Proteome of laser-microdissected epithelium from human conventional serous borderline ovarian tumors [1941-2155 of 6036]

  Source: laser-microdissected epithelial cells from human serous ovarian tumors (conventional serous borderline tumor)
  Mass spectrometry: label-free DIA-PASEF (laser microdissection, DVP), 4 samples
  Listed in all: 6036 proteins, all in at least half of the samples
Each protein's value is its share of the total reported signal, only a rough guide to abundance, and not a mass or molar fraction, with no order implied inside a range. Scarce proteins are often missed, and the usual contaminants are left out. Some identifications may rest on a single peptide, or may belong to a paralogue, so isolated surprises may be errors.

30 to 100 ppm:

| Gene | Protein id | Description |
| --- | --- | --- |
| ABCD3 | P28288 | ATP-binding cassette sub-family D member 3 |
| ABCE1 | P61221 | ATP-binding cassette sub-family E member 1 |
| AGFG1 | P52594 | Arf-GAP domain and FG repeat-containing protein 1 |
| AGPAT2 | O15120 | 1-acyl-sn-glycerol-3-phosphate acyltransferase beta |
| AIDA | Q96BJ3 | Axin interactor, dorsalization-associated protein |
| ALDH16A1 | Q8IZ83 | Aldehyde dehydrogenase family 16 member A1 |
| ALDH1B1 | P30837 | Aldehyde dehydrogenase X, mitochondrial |
| ALDH2 | P05091 | Aldehyde dehydrogenase, mitochondrial |
| ALDH3A2 | P51648 | Aldehyde dehydrogenase family 3 member A2 |
| ALKBH5 | Q6P6C2 | RNA demethylase ALKBH5 |
| ANP32E | Q9BTT0 | Acidic leucine-rich nuclear phosphoprotein 32 family member E |
| AP1M1 | Q9BXS5 | AP-1 complex subunit mu-1 |
| AP3B1 | O00203 | AP-3 complex subunit beta-1 |
| AP3S1 | Q92572 | AP-3 complex subunit sigma-1 |
| APOA2 | P02652 | Apolipoprotein A-II |
| ARFGAP2 | Q8N6H7 | ADP-ribosylation factor GTPase-activating protein 2 |
| ARL8A | Q96BM9 | ADP-ribosylation factor-like protein 8A |
| ASAH1 | Q13510 | Acid ceramidase |
| ASMTL | O95671 | Probable bifunctional dTTP/UTP pyrophosphatase/methyltransferase protein |
| ATL3 | Q6DD88 | Atlastin-3 |
| ATP13A1 | Q9HD20 | Endoplasmic reticulum transmembrane helix translocase |
| ATP5IF1 | Q9UII2 | ATPase inhibitor, mitochondrial |
| ATP6V1C1 | P21283 | V-type proton ATPase subunit C 1 |
| ATXN10 | Q9UBB4 | Ataxin-10 |
| BABAM1 | Q9NWV8 | BRISC and BRCA1-A complex member 1 |
| BCAT2 | O15382 | Branched-chain-amino-acid aminotransferase, mitochondrial |
| BOP1 | Q14137 | Ribosome biogenesis protein BOP1 |
| C11orf68 | Q9H3H3 | UPF0696 protein C11orf68 |
| C11orf98 | E9PRG8 | Uncharacterized protein C11orf98 |
| CARS2 | Q9HA77 | Probable cysteine--tRNA ligase, mitochondrial |
| CASK | O14936 | Peripheral plasma membrane protein CASK |
| CBR4 | Q8N4T8 | 3-oxoacyl-[acyl-carrier-protein] reductase |
| CCDC33 | Q8N5R6 | Coiled-coil domain-containing protein 33 |
| CCDC9 | Q9Y3X0 | Coiled-coil domain-containing protein 9 |
| CD2BP2 | O95400 | CD2 antigen cytoplasmic tail-binding protein 2 |
| CDC73 | Q6P1J9 | Parafibromin |
| CDK11B | P21127 | Cyclin-dependent kinase 11B |
| CELF1 | Q92879 | CUGBP Elav-like family member 1 |
| CETN2 | P41208 | Centrin-2 |
| CFAP20 | Q9Y6A4 | Cilia- and flagella-associated protein 20 |
| CHMP3 | Q9Y3E7 | Charged multivesicular body protein 3 |
| CHORDC1 | Q9UHD1 | Cysteine and histidine-rich domain-containing protein 1 |
| CIMAP1B | A8MYP8 | Ciliary microtubule associated protein 1B |
| CLIC4 | Q9Y696 | Chloride intracellular channel protein 4 |
| CNPY3 | Q9BT09 | Protein canopy homolog 3 |
| COPE | O14579 | Coatomer subunit epsilon |
| COPS2 | P61201 | COP9 signalosome complex subunit 2 |
| COX7B | P24311 | Cytochrome c oxidase subunit 7B, mitochondrial |
| CP | P00450 | Ceruloplasmin |
| CPT2 | P23786 | Carnitine O-palmitoyltransferase 2, mitochondrial |
| CPVL | Q9H3G5 | Probable serine carboxypeptidase CPVL |
| CREB1 | P16220 | Cyclic AMP-responsive element-binding protein 1 |
| CUL3 | Q13618 | Cullin-3 |
| CUTA | O60888 | Protein CutA |
| CYP2S1 | Q96SQ9 | Cytochrome P450 2S1 |
| CYRIB | Q9NUQ9 | CYFIP-related Rac1 interactor B |
| DAP | P51397 | Death-associated protein 1 |
| DAZAP1 | Q96EP5 | DAZ-associated protein 1 |
| DDX18 | Q9NVP1 | ATP-dependent RNA helicase DDX18 |
| DDX47 | Q9H0S4 | Probable ATP-dependent RNA helicase DDX47 |
| DDX50 | Q9BQ39 | ATP-dependent RNA helicase DDX50 |
| DEPTOR | Q8TB45 | DEP domain-containing mTOR-interacting protein |
| DFFB | O76075 | DNA fragmentation factor subunit beta |
| DHRS4 | Q9BTZ2 | Dehydrogenase/reductase SDR family member 4 |
| DHX30 | Q7L2E3 | ATP-dependent RNA helicase DHX30 |
| DIAPH1 | O60610 | Protein diaphanous homolog 1 |
| DNAJC3 | Q13217 | DnaJ homolog subfamily C member 3 |
| DNAJC7 | Q99615 | DnaJ homolog subfamily C member 7 |
| DNMT1 | P26358 | DNA (cytosine-5)-methyltransferase 1 |
| DPY19L1 | A0A1B0GW05 | Isoform of Q2PZI1, Probable C-mannosyltransferase DPY19L1 |
| DR1 | Q01658 | Protein Dr1 |
| EEF1E1 | O43324 | Eukaryotic translation elongation factor 1 epsilon-1 |
| EIF2B4 | Q9UI10 | Translation initiation factor eIF2B subunit delta |
| EIF2B5 | Q13144 | Translation initiation factor eIF2B subunit epsilon |
| EIF5B | O60841 | Eukaryotic translation initiation factor 5B |
| EMC2 | Q15006 | ER membrane protein complex subunit 2 |
| EML4 | Q9HC35 | Echinoderm microtubule-associated protein-like 4 |
| ENY2 | Q9NPA8 | Transcription and mRNA export factor ENY2 |
| EPHX2 | P34913 | Bifunctional epoxide hydrolase 2 |
| ERI3 | O43414 | ERI1 exoribonuclease 3 |
| EXOSC10 | Q01780 | Exosome complex component 10 |
| FAM174A | Q8TBP5 | Membrane protein FAM174A |
| FARP1 | Q9Y4F1 | FERM, ARHGEF and pleckstrin domain-containing protein 1 |
| FKBP5 | Q13451 | Peptidyl-prolyl cis-trans isomerase FKBP5 |
| FN1 | P02751 | Fibronectin |
| FN3KRP | Q9HA64 | Ketosamine-3-kinase |
| FUNDC2 | Q9BWH2 | FUN14 domain-containing protein 2 |
| GFM1 | Q96RP9 | Elongation factor G, mitochondrial |
| GMPPA | Q96IJ6 | Mannose-1-phosphate guanylyltransferase regulatory subunit alpha |
| GNG5 | P63218 | Guanine nucleotide-binding protein G(I)/G(S)/G(O) subunit gamma-5 |
| GORASP2 | Q9H8Y8 | Golgi reassembly-stacking protein 2 |
| GRPEL1 | Q9HAV7 | GrpE protein homolog 1, mitochondrial |
| H1-3 | P16402 | Histone H1.3 |
| H2AC4/H2AC25/H2AC6 | P04908 | Histone H2A type 1-B/E |
| HEATR1 | Q9H583 | HEAT repeat-containing protein 1 |
| HIBADH | P31937 | 3-hydroxyisobutyrate dehydrogenase, mitochondrial |
| HID1 | Q8IV36 | Protein HID1 |
| HLA-C | P10321 | HLA class I histocompatibility antigen, C alpha chain |
| HLA-DRA | P01903 | HLA class II histocompatibility antigen, DR alpha chain |
| IDE | P14735 | Insulin-degrading enzyme |
| IFT140 | Q96RY7 | Intraflagellar transport protein 140 homolog |
| IGF1R | P08069 | Insulin-like growth factor 1 receptor |
| IL18 | Q14116 | Interleukin-18 |
| INPP1 | P49441 | Inositol polyphosphate 1-phosphatase |
| IRF6 | O14896 | Interferon regulatory factor 6 |
| ITGAV | P06756 | Integrin alpha-V |
| ITPK1 | Q13572 | Inositol-tetrakisphosphate 1-kinase |
| KLC3 | Q6P597 | Kinesin light chain 3 |
| LAMC2 | Q13753 | Laminin subunit gamma-2 |
| LAMTOR3 | Q9UHA4 | Ragulator complex protein LAMTOR3 |
| LCP1 | P13796 | Plastin-2 |
| LETM1 | O95202 | Mitochondrial proton/calcium exchanger protein |
| MAD1L1 | Q9Y6D9 | Mitotic spindle assembly checkpoint protein MAD1 |
| MARS1 | P56192 | Methionine--tRNA ligase, cytoplasmic |
| MCM6 | Q14566 | DNA replication licensing factor MCM6 |
| MECR | Q9BV79 | Enoyl-[acyl-carrier-protein] reductase, mitochondrial |
| METAP2 | P50579 | Methionine aminopeptidase 2 |
| MIX23 | Q4VC31 | Protein MIX23 |
| MRPL19 | P49406 | Large ribosomal subunit protein bL19m |
| MTX2 | O75431 | Metaxin-2 |
| MYCBP | Q99417 | c-Myc-binding protein |
| MYLK | Q15746 | Myosin light chain kinase, smooth muscle |
| MYO15A | Q9UKN7 | Unconventional myosin-XV |
| NBN | O60934 | Nibrin |
| NDUFA12 | Q9UI09 | NADH dehydrogenase [ubiquinone] 1 alpha subcomplex subunit 12 |
| NFYC | Q13952 | Nuclear transcription factor Y subunit gamma |
| NMT1 | P30419 | Glycylpeptide N-tetradecanoyltransferase 1 |
| NSDHL | Q15738 | Sterol-4-alpha-carboxylate 3-dehydrogenase, decarboxylating |
| NUP133 | Q8WUM0 | Nuclear pore complex protein Nup133 |
| PBXIP1 | Q96AQ6 | Pre-B-cell leukemia transcription factor-interacting protein 1 |
| PCK2 | Q16822 | Phosphoenolpyruvate carboxykinase [GTP], mitochondrial |
| PCYT2 | Q99447 | Ethanolamine-phosphate cytidylyltransferase |
| PDLIM5 | Q96HC4 | PDZ and LIM domain protein 5 |
| PEX11B | O96011 | Peroxisomal membrane protein 11B |
| PFAS | O15067 | Phosphoribosylformylglycinamidine synthase |
| PFDN2 | Q9UHV9 | Prefoldin subunit 2 |
| PFDN5 | Q99471 | Prefoldin subunit 5 |
| PGM5 | Q15124 | Phosphoglucomutase-like protein 5 |
| PITPNA | Q00169 | Phosphatidylinositol transfer protein alpha isoform |
| PKP4 | Q99569 | Plakophilin-4 |
| PLAA | Q9Y263 | Phospholipase A-2-activating protein |
| PLOD3 | O60568 | Multifunctional procollagen lysine hydroxylase and glycosyltransferase LH3 |
| PLS1 | Q14651 | Plastin-1 |
| PM20D2 | Q8IYS1 | Xaa-Arg dipeptidase |
| PMM2 | O15305 | Phosphomannomutase 2 |
| PNKP | Q96T60 | Bifunctional polynucleotide phosphatase/kinase |
| POLR1D | P0DPB6 | DNA-directed RNA polymerases I and III subunit RPAC2 |
| POLR2C | P19387 | DNA-directed RNA polymerase II subunit RPB3 |
| POU5F1 | Q01860 | POU domain, class 5, transcription factor 1 |
| PPHLN1 | Q8NEY8 | Periphilin-1 |
| PPIH | O43447 | Peptidyl-prolyl cis-trans isomerase H |
| PREB | Q9HCU5 | Guanine nucleotide-exchange factor SEC12 |
| PSPH | P78330 | Phosphoserine phosphatase |
| PTGES2 | Q9H7Z7 | Prostaglandin E synthase 2 |
| PTGFRN | Q9P2B2 | Prostaglandin F2 receptor negative regulator |
| PTK7 | Q13308 | Inactive tyrosine-protein kinase 7 |
| PTTG1IP | P53801 | Pituitary tumor-transforming gene 1 protein-interacting protein |
| PYGL | P06737 | Glycogen phosphorylase, liver form |
| QTRT1 | Q9BXR0 | Queuine tRNA-ribosyltransferase catalytic subunit 1 |
| RAB13 | P51153 | Ras-related protein Rab-13 |
| RAD23A | P54725 | UV excision repair protein RAD23 homolog A |
| RBKS | Q9H477 | Ribokinase |
| RBM15 | Q96T37 | RNA-binding protein 15 |
| RBM42 | Q9BTD8 | RNA-binding protein 42 |
| RHEB | Q15382 | GTP-binding protein Rheb |
| RPS27 | P42677 | Small ribosomal subunit protein eS27 |
| RPS6KA3 | P51812 | Ribosomal protein S6 kinase alpha-3 |
| RRM2B | Q7LG56 | Ribonucleoside-diphosphate reductase subunit M2 B |
| RRP8 | O43159 | Ribosomal RNA-processing protein 8 |
| RSPH1 | Q8WYR4 | Radial spoke head 1 homolog |
| RSU1 | Q15404 | Ras suppressor protein 1 |
| S100A16 | Q96FQ6 | Protein S100-A16 |
| SAR1B | Q9Y6B6 | Small COPII coat GTPase SAR1B |
| SCD5 | Q86SK9 | Stearoyl-CoA desaturase 5 |
| SCFD1 | Q8WVM8 | Sec1 family domain-containing protein 1 |
| SCLY | Q96I15 | Selenocysteine lyase |
| SCO1 | O75880 | Protein SCO1 homolog, mitochondrial |
| SELENOF | O60613 | Selenoprotein F |
| SERPINB8 | P50452 | Serpin B8 |
| SERPINB9 | P50453 | Serpin B9 |
| SH3BGRL | O75368 | Adapter SH3BGRL |
| SH3GL1 | Q99961 | Endophilin-A2 |
| SLC44A2 | Q8IWA5 | Choline transporter-like protein 2 |
| SMARCB1 | Q12824 | SWI/SNF-related matrix-associated actin-dependent regulator of chromatin subfamily B member 1 |
| SNX12 | Q9UMY4 | Sorting nexin-12 |
| SRSF5 | Q13243 | Serine/arginine-rich splicing factor 5 |
| ST14 | Q9Y5Y6 | Suppressor of tumorigenicity 14 protein |
| STIM1 | Q13586 | Stromal interaction molecule 1 |
| STXBP2 | Q15833 | Syntaxin-binding protein 2 |
| SULF1 | Q8IWU6 | Extracellular sulfatase Sulf-1 |
| SYNE1 | Q8NF91 | Nesprin-1 |
| SYTL1 | Q8IYJ3 | Synaptotagmin-like protein 1 |
| TBC1D15 | Q8TC07 | TBC1 domain family member 15 |
| TFG | Q92734 | Protein TFG |
| TJP1 | Q07157 | Tight junction protein 1 |
| TM7SF2 | O76062 | Delta(14)-sterol reductase TM7SF2 |
| TMED5 | Q9Y3A6 | Transmembrane emp24 domain-containing protein 5 |
| TMEM201 | Q5SNT2 | Transmembrane protein 201 |
| TMLHE | Q9NVH6 | Trimethyllysine dioxygenase, mitochondrial |
| TOR4A | Q9NXH8 | Torsin-4A |
| TRADD | Q15628 | Tumor necrosis factor receptor type 1-associated DEATH domain protein |
| TRIQK | Q629K1 | Triple QxxK/R motif-containing protein |
| TRMT1 | Q9NXH9 | tRNA (guanine(26)-N(2))-dimethyltransferase |
| TRNT1 | Q96Q11 | CCA tRNA nucleotidyltransferase 1, mitochondrial |
| TSGA10 | Q9BZW7 | Testis-specific gene 10 protein |
| TTC38 | Q5R3I4 | Tetratricopeptide repeat protein 38 |
| TTR | P02766 | Transthyretin |
| UBQLN4 | Q9NRR5 | Ubiquilin-4 |
| UNC45A | Q9H3U1 | Protein unc-45 homolog A |
| UTP3 | Q9NQZ2 | Something about silencing protein 10 |
| VMA21 | Q3ZAQ7 | Vacuolar ATPase assembly integral membrane protein VMA21 |
| YAP1 | P46937 | Transcriptional coactivator YAP1 |
| ZC3H14 | Q6PJT7 | Zinc finger CCCH domain-containing protein 14 |
| ZFYVE19 | Q96K21 | Abscission/NoCut checkpoint regulator |
| ZNF806 | P0C7X5 | Zinc finger protein 806 |